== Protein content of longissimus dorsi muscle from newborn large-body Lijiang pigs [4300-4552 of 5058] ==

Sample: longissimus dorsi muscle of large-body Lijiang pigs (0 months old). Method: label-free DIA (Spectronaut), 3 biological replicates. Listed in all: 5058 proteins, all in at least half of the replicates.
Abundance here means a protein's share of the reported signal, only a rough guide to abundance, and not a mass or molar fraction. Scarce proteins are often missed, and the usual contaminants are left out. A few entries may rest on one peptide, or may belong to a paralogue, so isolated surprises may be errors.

PVR cell adhesion molecule (ENSSSCP00000030420.3): 8.3 ppm; Fragile X messenger ribonucleoprotein 1 (FMR1) [ENSSSCP00000028918.4]: 8.3 ppm; junction plakoglobin (JUP) [ENSSSCP00000018469.2]: 8.3 ppm; TatD DNase domain containing 1 (TATDN1) [ENSSSCP00000024714.4]: 8.3 ppm; unk zinc finger (UNK) [ENSSSCP00000018224.3]: 8.3 ppm; mortality factor 4 like 1 (ENSSSCP00000001932.2): 8.3 ppm; S100 calcium binding protein A9 (ENSSSCP00000029038.2): 8.3 ppm; zinc finger FYVE-type containing 16 (ZFYVE16) [ENSSSCP00000015016.3]: 8.3 ppm; reticulophagy regulator family member 2 (RETREG2) [ENSSSCP00000017170.3]: 8.3 ppm; TRAF-type zinc finger domain containing 1 (TRAFD1) [ENSSSCP00000010553.4]: 8.3 ppm; Ras-related protein Rab-34 (RAB34) [Q06AU4]: 8.3 ppm; ENSSSCP00000003341.3: 8.3 ppm; SPARC like 1 (SPARCL1) [ENSSSCP00000034088.3]: 8.2 ppm; guanylate cyclase 1 soluble subunit alpha 1 (GUCY1A1) [ENSSSCP00000009457.3]: 8.2 ppm; zinc finger protein 143 (ZNF143) [ENSSSCP00000022191.3]: 8.2 ppm; FTO alpha-ketoglutarate dependent dioxygenase (FTO) [ENSSSCP00000047110.2]: 8.2 ppm; mitochondrial ribosomal protein L44 (MRPL44) [ENSSSCP00000017195.2]: 8.2 ppm; ENSSSCP00000054642.2: 8.2 ppm; protoporphyrinogen oxidase (PPOX) [ENSSSCP00000006780.4]: 8.2 ppm; structure specific recognition protein 1 (SSRP1) [ENSSSCP00000034606.1]: 8.2 ppm; nucleoporin 50 (NUP50) [ENSSSCP00000000020.4]: 8.2 ppm; TSC22 domain family member 1 (ENSSSCP00000043700.3): 8.2 ppm.
Tubulin--tyrosine ligase (TTL) [P38160]: 8.2 ppm; SHOC2 leucine rich repeat scaffold protein (SHOC2) [ENSSSCP00000040363.1]: 8.2 ppm; UDP-galactose-4-epimerase (GALE) [ENSSSCP00000024851.3]: 8.2 ppm; WD repeat, sterile alpha motif and U-box domain containing 1 (WDSUB1) [ENSSSCP00000038362.1]: 8.2 ppm; actin binding LIM protein family member 3 (ABLIM3) [ENSSSCP00000045713.2]: 8.2 ppm; solute carrier family 44 member 1 (SLC44A1) [ENSSSCP00000005820.3]: 8.2 ppm; carbonic anhydrase 2 (CA2) [ENSSSCP00000006550.3]: 8.1 ppm; exocyst complex component 1 (EXOC1) [ENSSSCP00000022157.2]: 8.1 ppm; par-3 family cell polarity regulator (PARD3) [ENSSSCP00000011840.4]: 8.1 ppm; glucosamine-phosphate N-acetyltransferase 1 (GNPNAT1) [ENSSSCP00000037738.1]: 8.1 ppm; synergin gamma (SYNRG) [ENSSSCP00000055536.3]: 8.1 ppm; protein associated with LIN7 1, MAGUK p55 family member (PALS1) [ENSSSCP00000002484.3]: 8.1 ppm; glucoside xylosyltransferase 1 (GXYLT1) [ENSSSCP00000037732.1]: 8.1 ppm; patatin like phospholipase domain containing 7 (PNPLA7) [ENSSSCP00000038389.1]: 8 ppm; ubiquitin conjugating enzyme E2 L6 (UBE2L6) [ENSSSCP00000025317.2]: 8 ppm; MAPK regulated corepressor interacting protein 2 (MCRIP2) [ENSSSCP00000008538.2]: 8 ppm; phosphorylated CTD interacting factor 1 (PCIF1) [ENSSSCP00000007920.3]: 8 ppm; muskelin 1 (MKLN1) [ENSSSCP00000017535.3]: 8 ppm; translocase of inner mitochondrial membrane 17B (TIMM17B) [ENSSSCP00000028151.2]: 8 ppm; nuclear FMR1 interacting protein 2 (NUFIP2) [ENSSSCP00000018843.4]: 8 ppm; ubiquitin conjugating enzyme E2 E2 (UBE2E2) [ENSSSCP00000029522.2]: 8 ppm; deoxyuridine triphosphatase (DUT) [ENSSSCP00000036706.2]: 8 ppm.
KDEL endoplasmic reticulum protein retention receptor 1 (KDELR1) [ENSSSCP00000003390.4]: 8 ppm; catenin alpha 3 (CTNNA3) [ENSSSCP00000049334.2]: 8 ppm; LYR motif containing 7 (LYRM7) [ENSSSCP00000041936.1]: 8 ppm; carboxypeptidase M (CPM) [ENSSSCP00000042109.1]: 7.9 ppm; maestro heat like repeat family member 1 (MROH1) [ENSSSCP00000054466.1]: 7.9 ppm; LYN proto-onco, Src family tyrosine kinase (LYN) [ENSSSCP00000032884.3]: 7.9 ppm; histone deacetylase 1 (HDAC1) [ENSSSCP00000003917.4]: 7.9 ppm; EPH receptor B3 (EPHB3) [ENSSSCP00000012556.3]: 7.9 ppm; karyopherin subunit alpha 5 (KPNA5) [ENSSSCP00000004603.3]: 7.9 ppm; BUD23 rRNA methyltransferase and ribosome maturation factor (BUD23) [ENSSSCP00000008237.3]: 7.9 ppm; Suv3 like RNA helicase (SUPV3L1) [ENSSSCP00000010929.5]: 7.9 ppm; ENSSSCP00000078822.1: 7.9 ppm; polyhomeotic homolog 2 (PHC2) [ENSSSCP00000023966.2]: 7.9 ppm; phospholipase A and acyltransferase 3 (PLAAT3) [ENSSSCP00000025991.5]: 7.9 ppm; hydroxysteroid 17-beta dehydrogenase 11 (HSD17B11) [ENSSSCP00000019302.2]: 7.9 ppm; armadillo repeat containing 6 (ARMC6) [ENSSSCP00000014807.3]: 7.8 ppm; TatD DNase domain containing 3 (TATDN3) [ENSSSCP00000016531.3]: 7.8 ppm; cytosolic iron-sulfur assembly component 2A (CIAO2A) [ENSSSCP00000058795.1]: 7.8 ppm; signal recognition particle 19 (SRP19) [ENSSSCP00000022214.1]: 7.8 ppm; ENSSSCP00000020135.3: 7.8 ppm; RAB, member of RAS onco family like 3 (RABL3) [ENSSSCP00000037094.1]: 7.8 ppm; polypyrimidine tract binding protein 3 (PTBP3) [ENSSSCP00000005863.3]: 7.8 ppm.
integrin subunit beta 4 (ITGB4) [ENSSSCP00000029678.4]: 7.8 ppm; proline rich mitotic checkpoint control factor (PRCC) [ENSSSCP00000036323.1]: 7.8 ppm; cystatin E/M (CST6) [ENSSSCP00000013780.2]: 7.8 ppm; RRAD, Ras related glycolysis inhibitor and calcium channel regulator (RRAD) [ENSSSCP00000054338.1]: 7.8 ppm; acid phosphatase 6, lysophosphatidic (ACP6) [ENSSSCP00000007141.2]: 7.7 ppm; mutS homolog 2 (MSH2) [ENSSSCP00000008995.5]: 7.7 ppm; aldehyde dehydrogenase 1 family member A3 (ALDH1A3) [ENSSSCP00000024464.3]: 7.7 ppm; LLGL scribble cell polarity complex component 1 (LLGL1) [ENSSSCP00000069383.2]: 7.7 ppm; mediator complex subunit 21 (MED21) [ENSSSCP00000073425.1]: 7.7 ppm; WD repeat domain 73 (WDR73) [ENSSSCP00000064917.1]: 7.7 ppm; alanyl aminopeptidase, membrane (ANPEP) [ENSSSCP00000002023.3]: 7.7 ppm; transmembrane protein 38B (TMEM38B) [ENSSSCP00000035633.1]: 7.7 ppm; terminal nucleotidyltransferase 4B (HEATR3) [ENSSSCP00000053059.3]: 7.7 ppm; NADH:ubiquinone oxidoreductase complex assembly factor 1 (NDUFAF1) [ENSSSCP00000005120.3]: 7.7 ppm; deleted in primary ciliary dyskinesia homolog (mouse) (DPCD) [ENSSSCP00000011255.2]: 7.7 ppm; single stranded DNA binding protein 1 (SSBP1) [ENSSSCP00000039706.1]: 7.7 ppm; UDP-glucose glycoprotein glucosyltransferase 2 (UGGT2) [ENSSSCP00000062266.2]: 7.7 ppm; ENSSSCP00000001298.6: 7.7 ppm; protein phosphatase 1 regulatory subunit 3F (PPP1R3F) [ENSSSCP00000067347.1]: 7.7 ppm; BOP1 ribosomal biogenesis factor (BOP1) [ENSSSCP00000075297.1]: 7.7 ppm; transmembrane and coiled-coil domain family 1 (TMCC1) [ENSSSCP00000055581.1]: 7.7 ppm; DNA methyltransferase 3 alpha (DNMT3A) [ENSSSCP00000026878.4]: 7.7 ppm.
KxDL motif containing 1 (KXD1) [ENSSSCP00000063678.1]: 7.7 ppm; coiled-coil domain containing 9B (CCDC9B) [ENSSSCP00000005151.4]: 7.7 ppm; histone PARylation factor 1 (HPF1) [ENSSSCP00000054006.3]: 7.6 ppm; proline, glutamate and leucine rich protein 1 (PELP1) [ENSSSCP00000018989.4]: 7.6 ppm; Alpha-centractin (ACTR1A) [F2Z5G5]: 7.6 ppm; malonyl-CoA-acyl carrier protein transacylase (MCAT) [ENSSSCP00000036422.1]: 7.6 ppm; GIT1 [ENSSSCP00000018845.4]: 7.6 ppm; high mobility group 20A (HMG20A) [ENSSSCP00000025122.1]: 7.6 ppm; ENSSSCP00000022883.2: 7.6 ppm; zinc finger CCCH-type containing 14 (ZC3H14) [ENSSSCP00000045787.2]: 7.6 ppm; small integral membrane protein 11 (SMIM11) [ENSSSCP00000056791.1]: 7.6 ppm; phospholipase C beta 3 (PLCB3) [ENSSSCP00000013861.4]: 7.6 ppm; zinc finger FYVE-type containing 19 (ZFYVE19) [ENSSSCP00000068032.1]: 7.6 ppm; mitochondrial translational initiation factor 2 (MTIF2) [ENSSSCP00000008968.2]: 7.6 ppm; vacuolar protein sorting 13 homolog A (VPS13A) [ENSSSCP00000060805.1]: 7.6 ppm; pyrroline-5-carboxylate reductase 2 (PYCR2) [ENSSSCP00000011573.5]: 7.5 ppm; AKT serine/threonine kinase 3 (AKT3) [ENSSSCP00000011590.3]: 7.5 ppm; dual specificity phosphatase 13 (ENSSSCP00000032358.2): 7.5 ppm; D-aminoacyl-tRNA deacylase 2 (DTD2) [ENSSSCP00000027670.1]: 7.5 ppm; lactate dehydrogenase D (LDHD) [ENSSSCP00000002927.4]: 7.5 ppm; DDB1 and CUL4 associated factor 11 (DCAF11) [ENSSSCP00000002195.3]: 7.5 ppm; TIMP metallopeptidase inhibitor 2 (TIMP2) [ENSSSCP00000064262.2]: 7.5 ppm.
negative elongation factor complex member A (NELFA) [ENSSSCP00000059421.2]: 7.5 ppm; COP9 signalosome subunit 9 (COPS9) [ENSSSCP00000022518.1]: 7.5 ppm; minichromosome maintenance complex binding protein (MCMBP) [ENSSSCP00000011387.2]: 7.5 ppm; TBC1 domain family member 9B (TBC1D9B) [ENSSSCP00000051717.3]: 7.5 ppm; RAB9A, member RAS onco family (RAB9A) [ENSSSCP00000012906.2]: 7.5 ppm; nucleolar protein 9 (NOL9) [ENSSSCP00000021528.1]: 7.5 ppm; ubiquitin specific peptidase 48 (USP48) [ENSSSCP00000003816.4]: 7.5 ppm; SUZ RNA binding domain containing 1 (ENSSSCP00000048297.2): 7.4 ppm; repulsive guidance molecule BMP co-receptor a (RGMA) [ENSSSCP00000002462.3]: 7.4 ppm; BCL2 interacting protein 3 (BNIP3) [ENSSSCP00000022131.3]: 7.4 ppm; PTPRF interacting protein alpha 1 (PPFIA1) [ENSSSCP00000042595.3]: 7.4 ppm; COMM domain containing 10 (COMMD10) [ENSSSCP00000015129.4]: 7.4 ppm; Optineurin (OPTN) [Q7YS99]: 7.4 ppm; PAT1 homolog 1, processing body mRNA decay factor (PATL1) [ENSSSCP00000013958.5]: 7.4 ppm; autophagy related 7 (ATG7) [ENSSSCP00000012334.4]: 7.4 ppm; spermatosis associated 5 (SPATA5) [ENSSSCP00000009693.5]: 7.4 ppm; G protein-coupled receptor kinase 3 (GRK3) [ENSSSCP00000010626.4]: 7.4 ppm; ankyrin repeat domain 44 (ANKRD44) [ENSSSCP00000040967.2]: 7.4 ppm; histone deacetylase 4 (HDAC4) [ENSSSCP00000058348.3]: 7.4 ppm; CWC15 spliceosome associated protein homolog (CWC15) [ENSSSCP00000015885.3]: 7.4 ppm; CREB binding protein (CREBBP) [ENSSSCP00000008490.3]: 7.4 ppm; ENSSSCP00000004427.4: 7.3 ppm.
diacylglycerol kinase zeta (DGKZ) [ENSSSCP00000014091.4]: 7.3 ppm; sperm antigen with calponin homology and coiled-coil domains 1 like (SPECC1L) [ENSSSCP00000010726.3]: 7.3 ppm; cyclin Y (CCNY) [ENSSSCP00000059133.1]: 7.3 ppm; ENSSSCP00000000794.4: 7.3 ppm; ATP binding cassette subfamily D member 3 (ABCD3) [ENSSSCP00000023719.3]: 7.3 ppm; 2-hydroxyacyl-CoA lyase 1 (HACL1) [ENSSSCP00000011942.4]: 7.3 ppm; SPARC related modular calcium binding 1 (SMOC1) [ENSSSCP00000025215.3]: 7.3 ppm, detected in 2 of 3; MAF bZIP transcription factor F (MAFF) [ENSSSCP00000024532.3]: 7.3 ppm; tetraspanin 6 (TSPAN6) [ENSSSCP00000013276.2]: 7.3 ppm; ENSSSCP00000031017.3: 7.3 ppm; forkhead box O3 (ENSSSCP00000004735.2): 7.3 ppm; regulatory associated protein of MTOR complex 1 (RPTOR) [ENSSSCP00000020553.2]: 7.3 ppm; potassium channel modulatory factor 1 (KCMF1) [ENSSSCP00000059678.1]: 7.3 ppm; SAC1 like phosphatidylinositide phosphatase (SACM1L) [ENSSSCP00000024175.2]: 7.3 ppm; importin 13 (ENSSSCP00000028113.4): 7.3 ppm; LSM family member 14B (LSM14B) [ENSSSCP00000053189.2]: 7.3 ppm; transport and golgi organization 6 homolog (TANGO6) [ENSSSCP00000058643.3]: 7.2 ppm; mediator complex subunit 22 (MED22) [ENSSSCP00000035528.3]: 7.2 ppm; cyclin dependent kinase 16 (CDK16) [ENSSSCP00000028449.3]: 7.2 ppm; cyclin dependent kinase 2 associated protein 1 (CDK2AP1) [ENSSSCP00000010438.3]: 7.2 ppm; aminoadipate-semialdehyde dehydrogenase-phosphopantetheinyl transferase (AASDHPPT) [ENSSSCP00000015923.2]: 7.2 ppm; FGGY carbohydrate kinase domain containing (FGGY) [ENSSSCP00000004142.5]: 7.2 ppm.
integrator complex subunit 11 (INTS11) [ENSSSCP00000003622.4]: 7.2 ppm; peptidylprolyl cis/trans isomerase, NIMA-interacting 4 (PIN4) [ENSSSCP00000061031.1]: 7.2 ppm; MAGUK p55 scaffold protein 7 (MPP7) [ENSSSCP00000032677.2]: 7.2 ppm; endothelin converting enzyme 1 (ECE1) [ENSSSCP00000003813.5]: 7.2 ppm; golgi membrane protein 1 (GOLM1) [ENSSSCP00000011683.3]: 7.2 ppm; serine/threonine kinase 3 (STK3) [ENSSSCP00000006486.3]: 7.2 ppm; trafficking protein particle complex subunit 8 (TRAPPC8) [ENSSSCP00000004034.3]: 7.2 ppm; heat shock transcription factor 1 (HSF1) [ENSSSCP00000006326.5]: 7.2 ppm; integrator complex subunit 9 (INTS9) [ENSSSCP00000010339.3]: 7.2 ppm; pescadillo ribosomal biosis factor 1 (PES1) [ENSSSCP00000010681.3]: 7.2 ppm; MORC family CW-type zinc finger 3 (MORC3) [ENSSSCP00000012835.4]: 7.2 ppm; NDRG family member 3 (NDRG3) [ENSSSCP00000007798.5]: 7.2 ppm; UPF2 regulator of nonsense mediated mRNA decay (UPF2) [ENSSSCP00000027852.3]: 7.1 ppm; VPS18 core subunit of CORVET and HOPS complexes (VPS18) [ENSSSCP00000005129.2]: 7.1 ppm; VRK serine/threonine kinase 2 (VRK2) [ENSSSCP00000008959.4]: 7.1 ppm; paired related homeobox 1 (PRRX1) [ENSSSCP00000037781.1]: 7.1 ppm; TAP binding protein (TAPBP) [ENSSSCP00000001636.3]: 7.1 ppm; La ribonucleoprotein 4B (ENSSSCP00000044949.2): 7.1 ppm; dynein light chain Tctex-type 1 (DYNLT1) [ENSSSCP00000031593.1]: 7.1 ppm; SWI/SNF related, matrix associated, actin dependent regulator of chromatin, subfamily b, member 1 (SMARCB1) [ENSSSCP00000010743.2]: 7.1 ppm; CWC27 spliceosome associated cyclophilin (CWC27) [ENSSSCP00000017950.3]: 7.1 ppm; cullin 7 (CUL7) [ENSSSCP00000001800.4]: 7.1 ppm.
tumor protein p63 regulated 1 like (TPRG1L) [ENSSSCP00000061497.1]: 7.1 ppm; exportin 4 (XPO4) [ENSSSCP00000009893.4]: 7.1 ppm; TATA-box binding protein associated factor 6 (TAF6) [ENSSSCP00000052602.3]: 7.1 ppm; STAM binding protein (STAMBP) [ENSSSCP00000008862.3]: 7 ppm; zinc finger protein 22 (ZNF22) [ENSSSCP00000050468.1]: 7 ppm; ubiquitin protein ligase E3 component n-recognin 1 (UBR1) [ENSSSCP00000033649.1]: 7 ppm; N-sulfoglucosamine sulfohydrolase (SGSH) [ENSSSCP00000018172.3]: 7 ppm; plasmanylethanolamine desaturase 1 (PEDS1) [ENSSSCP00000026854.1]: 7 ppm; microtubule affinity regulating kinase 2 (MARK2) [ENSSSCP00000013878.4]: 7 ppm; listerin E3 ubiquitin protein ligase 1 (LTN1) [ENSSSCP00000020792.3]: 7 ppm; ras homolog family member Q (RHOQ) [ENSSSCP00000038926.1]: 7 ppm; acyl-CoA synthetase long chain family member 4 (ACSL4) [ENSSSCP00000056573.1]: 7 ppm; integrator complex subunit 3 (INTS3) [ENSSSCP00000007005.2]: 7 ppm; MX dynamin like GTPase 2 (MX2) [ENSSSCP00000012857.4]: 7 ppm, detected in 2 of 3; pseudouridine synthase 7 (PUS7) [ENSSSCP00000016360.5]: 7 ppm; cap binding complex dependent translation initiation factor (CTIF) [ENSSSCP00000004861.5]: 7 ppm; zinc finger protein 622 (ZNF622) [ENSSSCP00000017788.4]: 7 ppm; interferon regulatory factor 3 (IRF3) [ENSSSCP00000028920.3]: 6.9 ppm; zyg-11 family member B, cell cycle regulator (ZYG11B) [ENSSSCP00000004173.3]: 6.9 ppm; metabolism of cobalamin associated A (MMAA) [ENSSSCP00000009644.2]: 6.9 ppm; TRAPPC2 [ENSSSCP00000028340.3]: 6.9 ppm; POU class 2 homeobox 1 (POU2F1) [ENSSSCP00000006729.3]: 6.9 ppm.
6-pyruvoyltetrahydropterin synthase (PTS) [ENSSSCP00000015965.2]: 6.9 ppm; translocation associated membrane protein 1 (TRAM1) [ENSSSCP00000049115.2]: 6.9 ppm; N-acetyltransferase 10 (NAT10) [ENSSSCP00000014137.3]: 6.9 ppm; plexin A4 (PLXNA4) [ENSSSCP00000031443.2]: 6.9 ppm; stum, mechanosensory transduction mediator homolog (STUM) [ENSSSCP00000021151.4]: 6.9 ppm; lysophosphatidic acid receptor 1 (ENSSSCP00000048127.1): 6.9 ppm; TAM41 mitochondrial translocator assembly and maintenance homolog (TAMM41) [ENSSSCP00000012337.3]: 6.8 ppm; dedicator of cytokinesis 7 (DOCK7) [ENSSSCP00000031616.2]: 6.8 ppm; peptidylprolyl isomerase domain and WD repeat containing 1 (PPWD1) [ENSSSCP00000017953.2]: 6.8 ppm; aspartyl-tRNA synthetase 2, mitochondrial (DARS2) [ENSSSCP00000016425.5]: 6.8 ppm; scinderin (SCIN) [ENSSSCP00000042258.1]: 6.8 ppm; nucleoporin 188 (NUP188) [ENSSSCP00000059117.1]: 6.8 ppm; post-GPI attachment to proteins inositol deacylase 1 (PGAP1) [ENSSSCP00000017028.5]: 6.8 ppm; THO complex 5 (THOC5) [ENSSSCP00000010660.4]: 6.8 ppm; ENSSSCP00000010777.2: 6.8 ppm; nucleolar protein 6 (NOL6) [ENSSSCP00000011723.2]: 6.7 ppm; component of oligomeric golgi complex 8 (COG8) [ENSSSCP00000002977.4]: 6.7 ppm; pleckstrin homology domain containing A4 (PLEKHA4) [ENSSSCP00000003395.5]: 6.7 ppm; ENSSSCP00000012874.2: 6.7 ppm; dematin actin binding protein (DMTN) [ENSSSCP00000010260.4]: 6.7 ppm; phospholipase C like 1 (inactive) (PLCL1) [ENSSSCP00000017039.3]: 6.7 ppm; RAB3A interacting protein like 1 (RAB3IL1) [ENSSSCP00000013905.4]: 6.7 ppm.
exosome component 3 (EXOSC3) [ENSSSCP00000005748.2]: 6.7 ppm; semaphorin 3C (SEMA3C) [ENSSSCP00000021357.2]: 6.6 ppm; DExH-box helicase 30 (DHX30) [ENSSSCP00000012095.4]: 6.6 ppm; deoxythymidylate kinase (DTYMK) [ENSSSCP00000036561.3]: 6.6 ppm; ENSSSCP00000031159.2: 6.6 ppm; complement C1s (C1S) [ENSSSCP00000079942.1]: 6.6 ppm; WNK lysine deficient protein kinase 2 (WNK2) [ENSSSCP00000034885.3]: 6.6 ppm; RAB3A, member RAS onco family (RAB3A) [ENSSSCP00000050841.3]: 6.6 ppm; EFR3 homolog A (EFR3A) [ENSSSCP00000028998.4]: 6.6 ppm; dual specificity tyrosine phosphorylation regulated kinase 1A (DYRK1A) [ENSSSCP00000020815.2]: 6.6 ppm; coiled-coil domain containing 25 (CCDC25) [ENSSSCP00000036620.1]: 6.6 ppm; STING1 ER exit protein 1 (STEEP1) [ENSSSCP00000013420.2]: 6.6 ppm; peroxisomal biosis factor 5 (PEX5) [ENSSSCP00000024598.3]: 6.6 ppm; methyltransferase 3, N6-adenosine-methyltransferase complex catalytic subunit (METTL3) [ENSSSCP00000023249.2]: 6.6 ppm; NOP2/Sun RNA methyltransferase 5 (NSUN5) [ENSSSCP00000008228.4]: 6.6 ppm; ras homolog family member J (RHOJ) [ENSSSCP00000026678.2]: 6.6 ppm; methyltransferase like 26 (METTL26) [ENSSSCP00000042576.2]: 6.6 ppm; ENSSSCP00000044747.2: 6.5 ppm; kinesin light chain 2 (KLC2) [ENSSSCP00000059136.2]: 6.5 ppm; makorin ring finger protein 2 (MKRN2) [ENSSSCP00000025071.4]: 6.5 ppm; phosphoprotein membrane anchor with glycosphingolipid microdomains 1 (PAG1) [ENSSSCP00000048300.1]: 6.5 ppm; pre-mRNA processing factor 3 (PRPF3) [ENSSSCP00000024319.2]: 6.5 ppm, detected in 2 of 3.
nuclear assembly factor 1 ribonucleoprotein (NAF1) [ENSSSCP00000066189.1]: 6.5 ppm; MRT4 homolog, ribosome maturation factor (MRTO4) [ENSSSCP00000038369.1]: 6.5 ppm; leiomodin 1 (LMOD1) [ENSSSCP00000036023.1]: 6.5 ppm; YES proto-onco 1, Src family tyrosine kinase (YES1) [ENSSSCP00000059029.2]: 6.5 ppm; actin filament associated protein 1 like 1 (AFAP1L1) [ENSSSCP00000015360.4]: 6.5 ppm; Rho associated coiled-coil containing protein kinase 1 (ROCK1) [ENSSSCP00000039730.2]: 6.5 ppm; zinc finger RNA binding protein (ZFR) [ENSSSCP00000019197.2]: 6.5 ppm; ENSSSCP00000026195.4: 6.4 ppm; ENSSSCP00000000642.5: 6.4 ppm; SPRY domain containing 7 (SPRYD7) [ENSSSCP00000010021.3]: 6.4 ppm; phospholipase C epsilon 1 (PLCE1) [ENSSSCP00000042904.1]: 6.4 ppm.